# Escherichia coli yfdQ (Uncharacterized protein YfdQ) [P76513]

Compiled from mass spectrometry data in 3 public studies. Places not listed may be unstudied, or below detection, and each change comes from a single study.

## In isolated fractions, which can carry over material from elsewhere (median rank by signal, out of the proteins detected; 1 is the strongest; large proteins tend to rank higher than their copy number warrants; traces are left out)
cultured cells, extracellular vesicles — rank 84 of 750 (1 study)

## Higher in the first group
uropathogenic Escherichia coli CFT073 cells grown in MOPS glucose minimal medium; fur ryhB double deletion vs wild type, anaerobic growth: 1.8-fold (n=3)
uropathogenic Escherichia coli CFT073 cells grown in MOPS glucose minimal medium; fur ryhB double deletion vs wild type, aerobic growth: 3.8-fold (n=3)

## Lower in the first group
Escherichia coli BW25113 cells grown in Mueller Hinton broth, stationary phase; tolC ybjP double deletion vs wild type, stationary phase: 2-fold (n=3)

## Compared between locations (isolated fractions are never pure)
Escherichia coli cultured cells; outer membrane vesicles vs parent whole bacteria: 60-fold higher (n=3)